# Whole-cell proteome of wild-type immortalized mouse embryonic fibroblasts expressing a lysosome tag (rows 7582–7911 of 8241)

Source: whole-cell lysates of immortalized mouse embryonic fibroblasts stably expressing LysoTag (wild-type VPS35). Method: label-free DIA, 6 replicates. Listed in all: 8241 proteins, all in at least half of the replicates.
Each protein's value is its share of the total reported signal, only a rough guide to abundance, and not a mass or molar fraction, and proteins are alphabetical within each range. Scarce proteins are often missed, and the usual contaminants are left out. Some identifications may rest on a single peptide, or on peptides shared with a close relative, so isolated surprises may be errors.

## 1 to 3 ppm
A1cf/Rbm47
Abhd17a
Abhd5
Adam12
Adgra3
Adm
Aggf1
Ajuba
Alg12
Als2cl
Angpt1
Ankh
Ap4s1
Apcs
Apobec3
Arel1
Arhgap19
Arhgef10l
Arln
Armc5
Aspm
Aste1
Atg10
Atxn7l3
Azi2
B4galt3
Bbs7
Bcl2
Bcl6
Bdp1
Bicral
Bloc1s6
Bnc1/Bnc2
Bnip3
Brf1
Btbd1
Btbd9
Calcrl
Casd1
Casp8ap2
Castor1
Castor2
Ccdc107
Ccdc126
Ccdc8
Ccdc89
Ccdc91
Ccn3
Ccne2
Ccp110
Cdc6
Cdca7l
Cdk8
Cenpn
Cep68
Cep78
Cep97
Cfap97
Chac2
Clcn2
Clcn6
Clec16a
Clmn
Cmc4
Cntn1
Cntrl
Coa5
Cox17
Cpa4
Creb3l2
Ctnnd2
Ctsh
Cyp4v2
Dact3
Dcaf10
Dcaf15
Def6
Dgka
Dgkd
Dgkz
Dio3
Dipk1a
E2f8
Ebf1
Edem2
Edrf1
Eepd1
Eid2
Enkd1
Epb41l5
Ercc6
Erfe
Eri2
Esrrg
Exo1
Fam13c
Fam210b
Fam219b
Fam241a
Fancb
Fancd2
Fig4
Firrm
Fkbpl
Fnip1
Foxm1
Foxn3
Fzd8
Fzr1
Gdpgp1
Ghr
Ginm1
Gk5
Gna14
Gpr137b
Gprin3
Grem1
Grk5
Gtf2ird1
Gtpbp2
Gzf1
H1-3
Hfe
Hkdc1
Hrob
Ier5
Ift70a2/Ift70a1/Ift70b
Igdcc4
Il13ra1
Ing4
Irak1bp1
Ireb2
Itga2
Itgb3bp
Jdp2
Kcnab2
Kctd15
Kiaa0753
Kif21b/Kif21a
Klf12
Klhl20
Klhl21
Klra4
Kmt5a
Knl1
L3hypdh
Lats2
Lhfpl2
Lmtk2
Lrba
Lrp12
Lrrc75a
Lurap1l
Lyrm7
Manbal
Map2k6
Mapkapk3
Mapkbp1
Marchf7
Marveld1
Mcm8
Mcoln1
Mdm1
Mdm2
Med22
Meis1
Micu3
Mif4gd
Mis12
Mmadhc
Mob3c
Msl3
Msln
Mt1
Mthfr
Mtmr14
Mtnap1
Mtrf1
Mtus1
Nckap5l
Neil3
Nemp2
Nfatc2ip
Nkx3-2
Nlrp1b
Nos1ap
Nr1d1
Nthl1
Nudt1
Nudt13
Nus1
Osr1
Otulin
P01806 – Ig heavy chain V region 441
Palmd
Pet100
Pex19
Pex7
Phf20
Phka1
Phka2
Phyh
Pkp1
Plekha2
Plekhm1
Plekhm3
Pnkd
Polr2d
Ppl
Ppm1d
Ppm1m
Prdm15
Prdm5
Pstpip1
Q8BGC1 – UPF0489 protein C5orf22 homolog
Q91WD4 – UPF0415 protein C7orf25 homolog
Rab11a
Rab11fip3
Rab20
Ralgapa2/Rpl26
Rassf2
Rassf7
Rbl2
Rev1
Rffl
Rfx3
Rfxap
Rhbdd3
Rhoq
Rlig1
Rnf138
Rnf217
Rpp14
Rreb1
Rrm2b
Rsad1
Rspo3
Rwdd2b
Rybp
S100a16
S1pr3
Sall1
Samtor
Sanbr
Satb2
Sbno2
Setd5
Shf
Sik1/Sik3/Sik2
Sirt3
Slc10a7
Slc25a19
Slc25a26
Slc25a39
Slc26a2
Slc29a2
Slc2a13
Slc2a3
Slc31a2
Slc37a2
Slc66a1
Smo
Smug1
Smyd4
Sox2
Sox9
Spop
Spred1
Spry2
Ssx2ip
St3gal3
Stxbp4
Taf1a
Taf1c
Tbx3
TCAIM
Tcea3
Tdrkh
Tenm4
Thap4
Thbs2
Them6
Timm10b
Tll1
Tmem164
Tmem179b
Tmem248
Tmem267
Tnfaip8l1
Tnfsf12
Tob2
Top1mt
Trappc14
Troap
Tubgcp5
Tulp4
Twist1/Twist2
Tyk2
Tyw3
Uba52
Ubb/Ubc
Ube2g1
Ulk3
Unkl
Uqcc4
Wdr47
Wee1
Whr1
Wnt5a
Wtip
Yaf2
Zbtb44
Zdhhc7
Zfp60
Zfp64
Zkscan1
Zmat1
Znf131
Znf146
Znf260
Znf276
Znf32
Znf507
Znf518b
Znf521
Znf532
Znf574
Znf579
Znf580
Znf629